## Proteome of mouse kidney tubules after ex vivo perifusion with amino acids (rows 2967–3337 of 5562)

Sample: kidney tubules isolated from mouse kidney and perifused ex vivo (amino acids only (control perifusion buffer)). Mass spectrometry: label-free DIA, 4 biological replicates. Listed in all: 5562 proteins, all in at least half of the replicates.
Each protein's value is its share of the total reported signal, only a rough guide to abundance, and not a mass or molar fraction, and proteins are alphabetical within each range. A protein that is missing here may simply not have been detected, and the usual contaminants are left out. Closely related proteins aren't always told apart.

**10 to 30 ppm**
2310061I04Rik; Aars2; Abhd10; Abhd3; Abhd6; Actl6a; Actr1a; Ado.
Adprh; Adprs; Agpat1; Ahsa2; Aip; Akap8; Alcam; Alg3.
Amfr; Antkmt; Ap3d1; Apip; Apoc1; Arfgef1; Arhgap22; Arhgef12.
Arhgef5; Arid1a; Arl1; Asah2; Atl3; Atp9a; Atpaf2; Atpsckmt.
Atxn10; Babam1; Baiap2l2; Brd2; Brk1; C1galt1; Cab39l; Capg.
Carmil1; Casp3; Casp6; Cbll1; Cbx1; Ccdc22; Ccny; Cdc5l.
Cdh2; Cert1; Ces2e; Chchd4; Clcn3; Clip2; Cmc1; Cmpk2.
Cog5; Col18a1; Col5a1; Commd2; Cops6; Cox7a1; Cpd; Cpm.
Cpne1; Crkl; Csnk1d; Cul3; Cutc; Cyfip2; Cyp2d9; Czib.
Dcaf8; Ddi2; Derl1; Dmac2l; Dnaja4; Dnajc7; Dock1; Dock9.
Dusp3; Dync2i1; Ears2; Eefsec; Eloc; Emc3; Endod1; Ep300.
Epb41l2; Erc1; Erg28; Exoc3; Exosc8; Fabp7; Faf1; Fam83h.
Fbn1; Fcsk; Fdx2; Fis1; Fmr1; Fnbp1l; Fut9; Gaa.
Gapvd1; Glod5; Glrx; Gna14; Golga4; Golph3; Gpat3; Gpkow.
Gpr107; Grb7; Grtp1; Gsk3b; Gtpbp4; Guk1; Hectd1; Hexa.
Hkdc1; Hmgcr; Hmgn5; Hmox2; Hnrnpll; Hpcal1; Htatsf1; Huwe1.
Iba57; Idnk; Igf1r; Ilvbl; Impa2; Isca2; Itpr2; Itprid2.
Itsn2; Jam3; Jpt2; Kank1; Kank3; Kdm3b; Khdrbs3; Kif21a.
Kpna1; Kpna4; L3hypdh; Lancl1; Ldlrap1; Lgmn; Limd1; Lpl.
Lrrc47; Luc7l3; Man2c1; Map4k4; Marcks; Mars2; Mdn1; Metap1.
Metap1d; Mff; Mfn1; Mgat1; Mgat2; Micu1; Micu2; Mob1a.
Mon2; Mrps18c; Mrrf; Mrto4; Msh6; Mtor; Mug1; Mydgf.
Myl9; Naa25; Naglu; Nars2; Nat8f5; Nbas; Ncbp1; Ncbp2.
Nectin3; Nhlrc2; Nmnat1; Nmrk1; Noc2l; Nop58; Nos1ap; Nosip.
Nploc4; Nrdc; Nsun2; Nudcd3; Nup205; Nup210; Nup35; Nup54.
Os9; Osbpl1a; Osbpl6; Osbpl9; Oxld1; P3h2; Pabpn1; Pak1.
Pank4; Pard3; Pard6b; Pcmtd1; Pdcd6; Pdia5; Pef1; Pelp1.
Pet100; Pex11b; Pex2; Pex26; Pgm3; Phactr2; Phf5a; Phyhipl.
Pip4k2a; Plpp2; Pnkp; Pnpla7; Ppat; Ppid; Ppig; Ppm1b.
Ppm1g; Ppp1r2; Ppp2r5e; Pptc7; Prkcd; Prmt1; Prune1; Prxl2b.
Psen1; Psmg2; Pspc1; Ptdss2; Ptgs1; Ptpn23; Pycr2; Rab3ip.
Rab9a; Rad21; Rbm15; Rbm17; Rbm27; Rbm4; Rbm8a; Rdh10.
Rhbdf1; Rock1; Rpap1; Rprd1b; Rps10; RtcA; Rwdd1; Sart3.
Scamp1; Sdf2; Selenoo; Serpina1a/Serpina1c; Serpina3k; Sh3bgrl; Shtn1; Sipa1l1.
Sirpa; Skic3; Slain2; Slc12a2; Slc13a2; Slc16a7; Slc1a1; Slc25a33.
Slc25a44; Slc25a46; Slc30a5; Slc39a7; Slc7a6os; Slc9a6; Slk; Slmap.
Sltm; Smarce1; Snap47; Snrnp40; Snx17; Sra1; Srp9; Srprb.
St6galnac2; Stard3nl; Stk38; Stub1; Stx5; Stxbp1; Sumf1; Sumo1.
Supt5h; Synj2bp; Tacc2; Tacstd2; Tamm41; Tars1; Tax1bp3; Tbc1d5.
Tcerg1; Tcof1; Tefm; Them7; Thop1; Thsd7a; Thtpa; Thumpd1.
Timm17a; Timm23; Tmed2; Tmem229a; Tmub1; Tnks1bp1; Tram1; Trip12.
Trmu; Ttc7a; Tulp3; Txnrd2; Uap1; Uba6; Ube2j1; Ubl4a.
Ubqln2; Ubtf; Ubxn7; Uchl5; Ufsp2; Ugt2b37; Uqcc1; Usp19.
Vps13a; Vps13d; Vps18; Vps26a; Vps35l; Vps4a; Vps53; Vti1b.
Wasf2; Washc1; Washc5; Wdr37; Wwp2; Xab2; Yif1b; Yipf1.
Yipf3; Yipf5; Ythdf3; Zc3h15; Zc3h18; Zc3hav1; Zdhhc5; Zhx3.
Znf185; Znf638; Zranb2.